Nat14 Probable N-acetyltransferase 14, Mus musculus

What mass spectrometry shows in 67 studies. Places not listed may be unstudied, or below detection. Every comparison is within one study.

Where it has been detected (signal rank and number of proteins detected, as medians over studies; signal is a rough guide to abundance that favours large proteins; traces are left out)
- forebrain excitatory neurons	no. 1400 of 4700 (1 study)
- late 2-cell embryo	no. 2000 of 5200 (2 studies, 1900 to 2100)
- cortex	no. 2300 of 6700 (1 study)
- full-grown oocytes	no. 1700 of 3400 (1 study)
- late 1-cell embryo	no. 2100 of 5200 (2 studies)
- neural retina	no. 2400 of 6200 (2 studies, 2300 to 2600)
- cortical neurons	no. 2900 of 8600 (1 study)
- primary neurons	no. 3100 of 9200 (1 study)
- hippocampal neurons	no. 3000 of 8000 (1 study)
- MII oocytes	no. 2400 of 5200 (2 studies, 2300 to 2500)
- oocytes	no. 2000 of 3600 (2 studies, 1800 to 2300)
- nucleus accumbens	no. 2500 of 5400 (1 study)
- retina	no. 2500 of 4800 (7 studies, 2000 to 4700)
- hypothalamus	no. 3000 of 6700 (4 studies, 2600 to 4000)
- hippocampus	no. 2800 of 5600 (16 studies, middle half 2500 to 3300)
- dentate gyrus	no. 2600 of 4700 (1 study)
- prefrontal cortex	no. 2800 of 5100 (1 study)
- corpus callosum	no. 3100 of 5100 (2 studies, 2700 to 3500)
- brain	no. 3600 of 6900 (12 studies, middle half 2900 to 4300)
- thoracic aorta	no. 4000 of 7900 (1 study)
- striatum	no. 4300 of 7200 (2 studies, 2900 to 5700)
- cerebral cortex	no. 4400 of 7200 (3 studies, 3800 to 4400)
- pancreatic islets	no. 5400 of 8500 (2 studies, 5200 to 5500)
- thalamus	no. 6000 of 8800 (1 study)

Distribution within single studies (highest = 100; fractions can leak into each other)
- 4-cell embryo 100, late 2-cell embryo 96, late 1-cell embryo 88, MII oocytes 86, down to blastocyst 23

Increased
- 4 weeks vs 1 week of age [brain of C57BL/6J mice]: 2.1x (n=9)
- postnatal day 5 vs day 2 [oocytes isolated from mouse ovaries]: quantified only in P5 (n=6)
- postnatal day 10 vs day 5 [oocytes isolated from mouse ovaries]: 2.6x (n=6)
- postnatal day 15 vs day 10 [oocytes isolated from mouse ovaries]: 2.2x (n=6)

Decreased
- Tmed6 knockdown vs control [mouse MIN6 pancreatic beta-cells]: 1.8x (n=4)
- morula vs 8-cell embryo [mouse oocytes and preimplantation embryos]: 1.9x (n=3)

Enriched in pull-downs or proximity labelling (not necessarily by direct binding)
- PSD95 intrabody-TurboID vs control TurboID [biotinylated proteins captured from hippocampal CA1 pyramidal neurons of mice]: 2.4x (n=4)

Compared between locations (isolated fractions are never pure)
- cerebellum vs frontal cortex [Mus musculus]: 2.5x lower (n=8)